# EF1B, Elongation factor 1-beta in Salmo salar

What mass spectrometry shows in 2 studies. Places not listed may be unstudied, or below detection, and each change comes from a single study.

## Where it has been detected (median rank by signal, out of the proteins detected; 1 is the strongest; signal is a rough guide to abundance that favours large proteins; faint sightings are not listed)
* pituitary gland [rank 440 of 9400 (1 study)]
* telencephalon [rank 1200 of 9700 (1 study)]
* medulla oblongata [rank 1200 of 9100 (1 study)]
* cerebellum [rank 1400 of 9300 (1 study)]
* skin mucus [rank 470 of 860 (1 study)]
* optic tectum [rank 1600 of 9400 (1 study)]